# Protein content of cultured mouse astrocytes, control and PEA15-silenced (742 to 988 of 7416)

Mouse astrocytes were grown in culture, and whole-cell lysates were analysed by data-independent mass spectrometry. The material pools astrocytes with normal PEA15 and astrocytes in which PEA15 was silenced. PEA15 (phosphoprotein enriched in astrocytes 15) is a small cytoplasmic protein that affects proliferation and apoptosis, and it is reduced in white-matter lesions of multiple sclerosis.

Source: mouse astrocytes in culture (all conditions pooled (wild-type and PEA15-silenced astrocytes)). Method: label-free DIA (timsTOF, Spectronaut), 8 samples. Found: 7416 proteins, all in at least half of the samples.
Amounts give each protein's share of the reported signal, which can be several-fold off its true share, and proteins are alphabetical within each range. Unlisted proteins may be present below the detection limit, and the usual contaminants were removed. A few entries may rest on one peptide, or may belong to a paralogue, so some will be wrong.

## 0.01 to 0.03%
Abat; Acad9; Acads; Acin1; Acp1; Acss1; Actr2; Acyp1; Add3; Adprh; Aip; Akap10; Akt1s1; Aldh5a1; Ank2; Ankfy1; Arhgap1; Arhgef1; Arl6ip5.
Arl8b; Atg3; Atg7; Atp5pb; Atp5pf; Atp6v0a1; Atp6v1f; Bclaf1; Birc6; Blvra; Cad; Cav1; Cbr1; Ccar2; Ckap4; Cmpk2; Cnpy2; Copg2; Cops2.
Cops4; Cops6; Cox7a2; Cplx2; Cpne2; Cpped1; Creg1; Crip2; Cuta; Dab2; Dars2; Dclk1; Dctn4; Ddx21; Decr1; Dhfr; Dlst; Dock7; Dpf2.
Dr1; Dync1li1; Dysf; Ebp; Ech1; Ehd1; Ehd2; Eif2a; Eif2s1; Eif2s2; Eif3l; Eif5; Eif5a; Eloc; Elp1; taurus) similar to alpha-2-macroglobulin isoform 1 (ENSEMBL:ENSBTAP00000024146); Ep300; Epdr1; Esyt1.
Fcgr3; Fermt3; Fhip2a; Fus; Fxr1; G3bp1; Ganab; Gart; Gatd3; Gclm; Gdi1; Git1; Gk; Glrx3; Glrx5; Gmfb; Gna11; Gnas; Gnb2.
Gss; H1-1; H1-2; Hacd3; Hint2; Hk1; Hmga1; Hmox1; Hnrnpa0; Hnrnph2; Hsd17b10; Hyou1; Iah1; Icam1; Ide; Idh3g; Idi1; Impa1; Itga3.
Itga6; Itgb2; Kars1; Khsrp; Kif5c; Lamp1; Lgals3bp; Lgmn; Llgl1; Lss; Ly6e; Lztfl1; Map1a; Mccc1; Mccc2; Mlec; Mmut; Mvd; Myo18a.
Napa; Ndrg1; Ndufa12; Ndufa5; Ndufa8; Ndufb10; Ndufb4; Ndufs2; Ndufs8; Ndufv1; Niban2; Nit2; Nova1; Nras; Nudt21; P35908v2; P4ha1; Parp1; Pdcd6ip.
Pdlim7; Pdp1; Pdpr; Pfkl; Pgrmc2; Pld4; Plpp3; Plxnb2; Poldip2; Pon3; Prdx4; Prmt1; Prmt5; Prpf6; Prpf8; Prpsap1; Psat1; Psip1; Psma3.
Psmb1; Psmb2; Psmc4; Psmc5; Psmd6; Ptgr3; Purb; Pvalb; Rab5b; Rab8b; Rbm3; Rhog; Rida; Rmdn1; Rnf213; Rnpep; Rock2; Rpap3; Rpl14.
Rpl23a; Rpl7; Rtcb; Ruvbl2; Sacm1l; Samm50; Scarb2; Scpep1; Sec22b; Sec23b; Sec61g; Septin9; Sf3b3; Sfxn1; Sgta; Sh3bgrl3; Sh3glb1; Shmt2; Slc25a1.
Slc25a12; Slc25a18; Slc4a4; Smad2; Smpdl3a; Snrnp200; Snrpb/Snrpn; Snrpd3; Snx18; Sorl1; Spcs3; Srm; Srsf9; Stx12; Stx7; Supt16h; Them4; Thop1; Tjp2.
Tm9sf2; Tmed5; Tmem65; Tmod3; Tns3; Tollip; Tpbg; Trmt112; Tst; Txndc17; Txnl1; Ubr4; Ufd1; Ugt1a6; Usp9x; Vbp1; Vps29; Wnk1; Znf428.